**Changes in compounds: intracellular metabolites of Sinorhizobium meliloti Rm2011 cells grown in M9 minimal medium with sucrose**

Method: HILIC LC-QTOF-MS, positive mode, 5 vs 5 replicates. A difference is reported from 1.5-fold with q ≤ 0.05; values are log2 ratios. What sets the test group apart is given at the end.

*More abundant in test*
{"compound": "Hypoxanthine", "log2_ratio": "+2.8", "consistent_replicates": "5/5"}
{"compound": "Maltose", "log2_ratio": "+2.3", "consistent_replicates": "5/5"}
{"compound": "Leucine", "log2_ratio": "+2.0", "consistent_replicates": "5/5"}
{"compound": "Diadenosine", "log2_ratio": "+1.9", "consistent_replicates": "5/5"}
{"compound": "Guanine", "log2_ratio": "+1.7", "consistent_replicates": "5/5"}
{"compound": "PC 35:2", "log2_ratio": "+1.5", "consistent_replicates": "5/5"}
{"compound": "PC 37:2", "log2_ratio": "+1.2", "consistent_replicates": "5/5"}
{"compound": "PC 35:0", "log2_ratio": "+1.0", "consistent_replicates": "5/5"}
{"compound": "2'-Deoxyadenosine", "log2_ratio": "+0.9", "consistent_replicates": "5/5"}
{"compound": "Lysine", "log2_ratio": "+0.9", "consistent_replicates": "5/5"}
{"compound": "PC 32:1", "log2_ratio": "+0.7", "consistent_replicates": "5/5"}
{"compound": "Citrulline", "log2_ratio": "+0.6", "consistent_replicates": "5/5"}

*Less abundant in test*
{"compound": "Pantothenic acid", "log2_ratio": -1.7, "consistent_replicates": "5/5"}
{"compound": "PE 36:3", "log2_ratio": -0.7, "consistent_replicates": "5/5"}
{"compound": "PE 37:0", "log2_ratio": -0.6, "consistent_replicates": "5/5"}

The comparison: pSymB deletion vs wild type. pSymB is a 1.68 Mb chromid of Sinorhizobium meliloti that encodes many solute transporters and catabolic enzymes and is closely integrated with chromosomal metabolism. A strain lacking pSymB was compared with wild-type Rm2011; it carries a chromosomally integrated tRNA-Arg and engA operon, two essential genes from pSymB. Cells grown in M9 minimal medium with sucrose were sampled at five densities across the growth curve and analysed by HILIC mass spectrometry in positive mode.

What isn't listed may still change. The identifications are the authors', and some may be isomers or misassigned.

Purine bases and nucleosides (hypoxanthine, guanine, 2'-deoxyadenosine, diadenosine) accumulate in the strain without pSymB. A disaccharide annotated as maltose also rises, which may be an isomer of the sucrose carbon source. Pantothenic acid drops 3.3-fold. The five samples per strain are growth-curve time points, not replicate cultures at one phase.